== Ntan1 – N-terminal amidohydrolase 1, isoform C, Drosophila melanogaster ==

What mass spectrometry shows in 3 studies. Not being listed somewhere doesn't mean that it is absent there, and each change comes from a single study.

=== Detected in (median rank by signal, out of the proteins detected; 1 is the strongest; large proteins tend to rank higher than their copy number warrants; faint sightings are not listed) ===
* S2R+ cells — rank 1600 of 4200 (1 study)
* testis — rank 2900 of 5700 (1 study)
* prepupa — rank 4200 of 6900 (1 study)